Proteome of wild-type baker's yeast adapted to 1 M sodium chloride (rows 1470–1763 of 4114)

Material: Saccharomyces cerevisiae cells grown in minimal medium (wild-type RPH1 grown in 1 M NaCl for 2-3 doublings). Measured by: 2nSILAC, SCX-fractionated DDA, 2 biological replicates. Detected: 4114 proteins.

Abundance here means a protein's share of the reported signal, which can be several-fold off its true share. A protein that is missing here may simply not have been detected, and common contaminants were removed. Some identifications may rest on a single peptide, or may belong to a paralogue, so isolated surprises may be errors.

Rank,Gene name,Name,Share (ppm)
1470,URA3,Orotidine 5'-phosphate decarboxylase,36
1471,YBR137W,UPF0303 protein YBR137W,36
1472,TYW1,S-adenosyl-L-methionine-dependent tRNA 4-demethylwyosine synthase,36
1473,ERG3,Delta(7)-sterol 5(6)-desaturase ERG3,36
1474,TCD2,tRNA threonylcarbamoyladenosine dehydratase 2,36
1475,RIO2,Serine/threonine-protein kinase RIO2,36
1476,PRC1,Carboxypeptidase Y,36
1477,KTR3,Probable mannosyltransferase KTR3,36
1478,NMD3,60S ribosomal export protein NMD3,36
1479,MHO1,MEMO1 family protein MHO1,36
1480,GCD1,Translation initiation factor eIF2B subunit gamma,36
1481,MRPL11,Large ribosomal subunit protein uL10m,36
1482,SYH1,SMY2 homolog 2,36
1483,YOS9,Protein OS-9 homolog,36
1484,SDT1,Suppressor of disruption of TFIIS,36
1485,MOT3,Transcriptional activator/repressor MOT3,36
1486,ISN1,IMP-specific 5'-nucleotidase 1,36
1487,KRE5,Killer toxin-resistance protein 5,36
1488,MOT2,General negative regulator of transcription subunit 4,36
1489,SSS1,Protein transport protein SSS1,35
1490,MRP13,Small ribosomal subunit protein mS27,35
1491,RPL14A,Large ribosomal subunit protein eL14A,35
1492,SHE3,SWI5-dependent HO expression protein 3,35
1493,RPB3,DNA-directed RNA polymerase II subunit RPB3,35
1494,GTT1,Glutathione S-transferase 1,35
1495,PRS4,Ribose-phosphate pyrophosphokinase 4,35
1496,RRP17,Ribosomal RNA-processing protein 17,35
1497,COQ8,"Atypical kinase COQ8, mitochondrial",35
1498,TCB2,Tricalbin-2,35
1499,ROT2,Glucosidase 2 subunit alpha,35
1500,ASK10,Activator of SKN7 protein 10,35
1501,LEC1,PX domain-containing protein LEC1,35
1502,AAH1,Adenine deaminase,35
1503,MRPL13,Large ribosomal subunit protein mL50,35
1504,PBR1,Uncharacterized oxidoreductase YNL181W,35
1505,YNR034W-A,Uncharacterized protein YNR034W-A,34
1506,TDA10,Probable ATP-dependent kinase TDA10,34
1507,CDC9,DNA ligase 1,34
1508,CBP4,Assembly factor CBP4,34
1509,RQT4,RQC trigger complex subunit RQT4,34
1510,IES3,Ino eighty subunit 3,34
1511,NBR9,Endonuclease NBR9,34
1512,MRP7,Large ribosomal subunit protein bL27m,34
1513,SGN1,RNA-binding protein SGN1,34
1514,BCH1,Protein BCH1,34
1515,AIM41,"Altered inheritance of mitochondria protein 41, mitochondrial",34
1516,PTC5,"[Pyruvate dehydrogenase [acetyl-transferring]]-phosphatase 1, mitochondrial",34
1517,EPL1,Enhancer of polycomb-like protein 1,34
1518,MRPS8,Small ribosomal subunit protein uS8m,34
1519,VPS60,Vacuolar protein-sorting-associated protein 60,34
1520,CBK1,Serine/threonine-protein kinase CBK1,34
1521,BNA3,Probable kynurenine--oxoglutarate transaminase BNA3,34
1522,ECM29,Proteasome component ECM29,34
1523,DMA2,E3 ubiquitin-protein ligase DMA2,34
1524,MYO1,Myosin-1,33
1525,RPO26,"DNA-directed RNA polymerases I, II, and III subunit RPABC2",33
1526,CGI121,EKC/KEOPS complex subunit CGI121,33
1527,LEU9,"2-isopropylmalate synthase 2, mitochondrial",33
1528,DRS2,Phospholipid-transporting ATPase DRS2,33
1529,DIS3,Exosome complex exonuclease DIS3,33
1530,PRI1,DNA primase small subunit,33
1531,ARC18,Actin-related protein 2/3 complex subunit 3,33
1532,PIH1,Protein interacting with Hsp90 1,33
1533,PTI1,Protein PTI1,33
1534,HEH2,Inner nuclear membrane protein HEH2,33
1535,UBC1,Ubiquitin-conjugating enzyme E2 1,33
1536,GAS3,"Probable 1,3-beta-glucanosyltransferase GAS3",33
1537,SVF1,Ceramide-binding protein SVF1,33
1538,SEC2,Rab guanine nucleotide exchange factor SEC2,33
1539,NUP157,Nucleoporin NUP157,33
1540,BEM3,GTPase-activating protein BEM3,33
1541,DAP2,Dipeptidyl aminopeptidase B,33
1542,MRPL15,Large ribosomal subunit protein mL57,33
1543,TFC7,Transcription factor tau 55 kDa subunit,33
1544,STE14,Protein-S-isoprenylcysteine O-methyltransferase,33
1545,RSC2,Chromatin structure-remodeling complex subunit RSC2,32
1546,PAM16,Mitochondrial import inner membrane translocase subunit TIM16,32
1547,SDA1,Protein SDA1,32
1548,LIP5,"Lipoyl synthase, mitochondrial",32
1549,CYC3,Holocytochrome-c synthase,32
1550,SCS7,Ceramide very long chain fatty acid hydroxylase SCS7,32
1551,SEC66,Translocation protein SEC66,32
1552,TOM40,Mitochondrial import receptor subunit TOM40,32
1553,QDR2,Quinidine resistance protein 2,32
1554,PAN6,Pantoate--beta-alanine ligase,32
1555,YNR021W,UPF0674 endoplasmic reticulum membrane protein YNR021W,32
1556,NMD2,Nonsense-mediated mRNA decay protein 2,32
1557,HFD1,Fatty aldehyde dehydrogenase HFD1,32
1558,UTP21,U3 small nucleolar RNA-associated protein 21,32
1559,ERG11,Lanosterol 14-alpha demethylase CYP51,32
1560,YAK1,Dual specificity protein kinase YAK1,32
1561,MIX23,Mitochondrial intermembrane space cysteine motif-containing protein MIX23,32
1562,CTR9,RNA polymerase-associated protein CTR9,32
1563,OST1,Dolichyl-diphosphooligosaccharide--protein glycosyltransferase subunit 1,32
1564,SMC3,Structural maintenance of chromosomes protein 3,32
1565,SPB1,27S pre-rRNA (guanosine(2922)-2'-O)-methyltransferase,32
1566,RAD6,Ubiquitin-conjugating enzyme E2 2,31
1567,ABZ1,Aminodeoxychorismate synthase,31
1568,MAM3,Protein MAM3,31
1569,RLP7,Ribosome biogenesis protein RLP7,31
1570,ESF2,Pre-rRNA-processing protein ESF2,31
1571,ESC1,Silent chromatin protein ESC1,31
1572,AIM18,"Altered inheritance of mitochondria protein 18, mitochondrial",31
1573,POM34,Nucleoporin POM34,31
1574,YCR087C-A,UPF0743 protein YCR087C-A,31
1575,BUD32,EKC/KEOPS complex subunit BUD32,31
1576,PRP19,Pre-mRNA-processing factor 19,31
1577,GTR1,GTP-binding protein GTR1,31
1578,UTP8,U3 small nucleolar RNA-associated protein 8,31
1579,MRPL35,Large ribosomal subunit protein mL38,31
1580,MSN5,Protein MSN5,31
1581,ALY2,Arrestin-related trafficking adapter 3,31
1582,SCO2,"Protein SCO2, mitochondrial",31
1583,HSF1,Heat shock transcription factor,31
1584,YAP3,AP-1-like transcription factor YAP3,30
1585,PGA3,Plasma membrane-associated coenzyme Q6 reductase PGA3,30
1586,COX4,"Cytochrome c oxidase subunit 4, mitochondrial",30
1587,CWH43,Protein CWH43,30
1588,SWI3,SWI/SNF complex subunit SWI3,30
1589,PSK2,Serine/threonine-protein kinase PSK2,30
1590,RPS14B,Small ribosomal subunit protein uS11B,30
1591,SAT4,Serine/threonine-protein kinase HAL4/SAT4,30
1592,PLP2,Phosducin-like protein 2,30
1593,MMS2,Ubiquitin-conjugating enzyme variant MMS2,30
1594,YPR089W,Dilute domain-containing protein YPR089W,30
1595,NSA1,Ribosome biogenesis protein NSA1,30
1596,YKE2,Prefoldin subunit 6,30
1597,VPS17,Vacuolar protein sorting-associated protein 17,30
1598,REI1,Cytoplasmic 60S subunit biogenesis factor REI1,30
1599,GSY1,Glycogen [starch] synthase isoform 1,30
1600,SDH2,"Succinate dehydrogenase [ubiquinone] iron-sulfur subunit, mitochondrial",30
1601,SOF1,Protein SOF1,30
1602,URA1,Dihydroorotate dehydrogenase (fumarate),30
1603,UTR1,NAD(+) kinase,29
1604,DBP10,ATP-dependent RNA helicase DBP10,29
1605,LSM2,LSM complex subunit LSM2,29
1606,UTP25,U3 small nucleolar RNA-associated protein 25,29
1607,VID27,Vacuolar import and degradation protein 27,29
1608,STE23,A-factor-processing enzyme,29
1609,MSL1,U2 small nuclear ribonucleoprotein B'',29
1610,MKS1,Negative regulator of RAS-cAMP pathway,29
1611,FLC1,Flavin carrier protein 1,29
1612,CTI6,Histone deacetylase complex subunit CTI6,29
1613,RPB11,DNA-directed RNA polymerase II subunit RPB11,29
1614,RPF2,Ribosome biogenesis protein RPF2,29
1615,PPH22,Serine/threonine-protein phosphatase PP2A-2 catalytic subunit,29
1616,PNS1,Protein PNS1,29
1617,TRA1,SAGA complex/NuA4 acetyltransferase complex subunit TRA1,29
1618,DNM1,Dynamin-related protein DNM1,29
1619,RRP7,Ribosomal RNA-processing protein 7,29
1620,RAD27,Flap endonuclease 1,29
1621,SMY2,Protein SMY2,29
1622,PRP40,Pre-mRNA-processing protein PRP40,29
1623,UTP10,U3 small nucleolar RNA-associated protein 10,29
1624,GIS1,Transcriptional activator/repressor GIS1,29
1625,APA2,"Diadenosine 5',5'''-P1,P4-tetraphosphate phosphorylase 2",29
1626,MRPL9,Large ribosomal subunit protein uL3m,29
1627,UME1,Transcriptional regulatory protein UME1,29
1628,NGL2,RNA exonuclease NGL2,29
1629,VPS45,Vacuolar protein sorting-associated protein 45,29
1630,CHS3,Chitin synthase 3,28
1631,XKS1,Xylulose kinase,28
1632,NCB2,Negative cofactor 2 complex subunit beta,28
1633,YPR147C,Lipid droplet-associated triacylglycerol lipase,28
1634,RCN2,Regulator of calcineurin 2,28
1635,YPK9,Vacuolar cation-transporting ATPase YPK9,28
1636,TY2B-DR3,Transposon Ty2-DR3 Gag-Pol polyprotein,28
1637,YDL086W,Putative carboxymethylenebutenolidase,28
1638,GON7,EKC/KEOPS complex subunit GON7,28
1639,TAF12,SAGA complex/transcription factor TFIID complex subunit TAF12,28
1640,NUP82,Nucleoporin NUP82,28
1641,AFG2,ATPase family gene 2 protein,28
1642,SNT1,Probable DNA-binding protein SNT1,28
1643,ENT3,Epsin-3,28
1644,ECM21,Protein ECM21,28
1645,SPE4,Spermine synthase SPE4,28
1646,PKH1,Serine/threonine-protein kinase PKH1,28
1647,VBA4,Vacuolar basic amino acid transporter 4,28
1648,YAP1802,Clathrin coat assembly protein AP180B,28
1649,RET1,DNA-directed RNA polymerase III subunit RPC2,28
1650,HSP10,"10 kDa heat shock protein, mitochondrial",28
1651,VMA7,V-type proton ATPase subunit F,28
1652,MSO1,Protein MSO1,28
1653,YSH1,Endoribonuclease YSH1,28
1654,BFR2,Protein BFR2,28
1655,KCS1,Inositol hexakisphosphate kinase 1,28
1656,IVY1,Protein IVY1,27
1657,SEG2,Eisosome protein SEG2,27
1658,HBN1,Putative nitroreductase HBN1,27
1659,TRM44,tRNA (uracil-O(2)-)-methyltransferase,27
1660,WHI2,Growth regulation protein,27
1661,YRA2,RNA annealing protein YRA2,27
1662,RGR1,Mediator of RNA polymerase II transcription subunit 14,27
1663,IML1,Vacuolar membrane-associated protein IML1,27
1664,REX2,"Oligoribonuclease, mitochondrial",27
1665,BIM1,Protein BIM1,27
1666,COF1,Cofilin,27
1667,LIP1,Ceramide synthase subunit LIP1,27
1668,DID2,Vacuolar protein-sorting-associated protein 46,27
1669,BUG1,Binder of USO1 and GRH1 protein 1,27
1670,IML2,Inclusion body clearance protein IML2,27
1671,PUF3,mRNA-binding protein PUF3,27
1672,SET2,"Histone-lysine N-methyltransferase, H3 lysine-36 specific",27
1673,EPS1,ER-retained PMA1-suppressing protein 1,27
1674,RRP14,Ribosomal RNA-processing protein 14,27
1675,KEX1,Pheromone-processing carboxypeptidase KEX1,27
1676,YLR108C,BTB/POZ domain-containing protein YLR108C,27
1677,UBP10,Ubiquitin carboxyl-terminal hydrolase 10,27
1678,BUD4,Bud site selection protein 4,27
1679,YGL185C,Putative 2-hydroxyacid dehydrogenase YGL185C,27
1680,HCA4,ATP-dependent RNA helicase HCA4,27
1681,CTK3,CTD kinase subunit gamma,27
1682,SNF6,Transcription regulatory protein SNF6,26
1683,PDP3,NuA3 HAT complex component PDP3,26
1684,UBP14,Ubiquitin carboxyl-terminal hydrolase 14,26
1685,BOI2,BEM1-interacting protein 2,26
1686,FOL1,Folic acid synthesis protein FOL1,26
1687,YBL055C,Deoxyribonuclease Tat-D,26
1688,SNC2,Synaptobrevin homolog 2,26
1689,RPD3,Histone deacetylase RPD3,26
1690,RRP43,Exosome complex component RRP43,26
1691,IOC2,ISWI one complex protein 2,26
1692,BUD27,Bud site selection protein 27,26
1693,RIO1,Serine/threonine-protein kinase RIO1,26
1694,SSQ1,"Iron-sulfur cluster biogenesis chaperone, mitochondrial",26
1695,WWM1,WW domain-containing protein WWM1,26
1696,MCT1,"Malonyl CoA-acyl carrier protein transacylase, mitochondrial",26
1697,HDA1,Histone deacetylase HDA1,26
1698,BUD13,Pre-mRNA-splicing factor CWC26,26
1699,YNL320W,Uncharacterized membrane protein YNL320W,26
1700,STT4,Phosphatidylinositol 4-kinase STT4,26
1701,YPT7,Ypt/Rab-type GTPase YPT7,26
1702,NUS1,Dehydrodolichyl diphosphate synthase complex subunit NUS1,26
1703,ERG26,"Sterol-4-alpha-carboxylate 3-dehydrogenase ERG26, decarboxylating",26
1704,YPD1,Phosphorelay intermediate protein YPD1,26
1705,DCC1,Sister chromatid cohesion protein DCC1,26
1706,POL32,DNA polymerase delta subunit 3,26
1707,POL1,DNA polymerase alpha catalytic subunit A,26
1708,NOB1,20S-pre-rRNA D-site endonuclease NOB1,26
1709,MMS1,E3 ubiquitin-protein ligase linker protein MMS1,26
1710,DBP6,ATP-dependent RNA helicase DBP6,26
1711,SRP40,Suppressor protein SRP40,26
1712,ALG1,Chitobiosyldiphosphodolichol beta-mannosyltransferase,26
1713,MAK16,Protein MAK16,26
1714,UBC8,Ubiquitin-conjugating enzyme E2-24 kDa,26
1715,MXR2,Peptide methionine sulfoxide reductase 2,26
1716,MCM5,Minichromosome maintenance protein 5,25
1717,TOM20,Mitochondrial import receptor subunit TOM20,25
1718,NPL4,Nuclear protein localization protein 4,25
1719,PAH1,Phosphatidic acid phosphohydrolase 1,25
1720,MIC60,MICOS complex subunit MIC60,25
1721,SPC34,DASH complex subunit SPC34,25
1722,ARG3,Ornithine carbamoyltransferase,25
1723,RNH70,RNA exonuclease 1,25
1724,RGD1,RHO GTPase-activating protein RGD1,25
1725,ERG29,Ergosterol biosynthesis protein 29,25
1726,RCF1,"Respiratory supercomplex factor 1, mitochondrial",25
1727,ASF1,Histone chaperone ASF1,25
1728,CGR1,rRNA-processing protein CGR1,25
1729,GIP4,GLC7-interacting protein 4,25
1730,KSS1,Mitogen-activated protein kinase KSS1,25
1731,SDH7,"Succinate dehydrogenase assembly factor 3, mitochondrial",25
1732,SPC42,Spindle pole body component SPC42,25
1733,ISU2,"Iron sulfur cluster assembly protein 2, mitochondrial",25
1734,COQ5,"2-methoxy-6-polyprenyl-1,4-benzoquinol methylase, mitochondrial",25
1735,MTR3,Exosome complex component MTR3,25
1736,PIK1,Phosphatidylinositol 4-kinase PIK1,25
1737,INP52,Polyphosphatidylinositol phosphatase INP52,25
1738,FPR2,Peptidyl-prolyl cis-trans isomerase FPR2,25
1739,BNA6,Nicotinate-nucleotide pyrophosphorylase [carboxylating],25
1740,ERG5,C-22 sterol desaturase ERG5,25
1741,VTC3,Vacuolar transporter chaperone 3 complex subunit 3,25
1742,PSR2,Probable phosphatase PSR2,25
1743,HXT5,Probable glucose transporter HXT5,25
1744,MON2,Protein MON2,24
1745,SSF2,Ribosome biogenesis protein SSF2,24
1746,SNF4,5'-AMP-activated protein kinase subunit gamma,24
1747,NUP145,Nucleoporin NUP145,24
1748,IOC3,ISWI one complex protein 3,24
1749,DPB4,DNA polymerase epsilon subunit D,24
1750,STE12,Protein STE12,24
1751,YGR017W,Uncharacterized protein YGR017W,24
1752,YHI9,Uncharacterized isomerase YHI9,24
1753,ALB1,Ribosome biogenesis protein ALB1,24
1754,UBA2,Ubiquitin-activating enzyme E1-like,24
1755,GAL11,Mediator of RNA polymerase II transcription subunit 15,24
1756,SHR3,Secretory component protein SHR3,24
1757,DGA1,Diacylglycerol O-acyltransferase 1,24
1758,SMC5,Structural maintenance of chromosomes protein 5,24
1759,MPE1,Protein MPE1,24
1760,STV1,"V-type proton ATPase subunit a, Golgi isoform",24
1761,NOC3,Nucleolar complex-associated protein 3,24
1762,PWP2,Periodic tryptophan protein 2,24
1763,MUD2,Splicing factor MUD2,24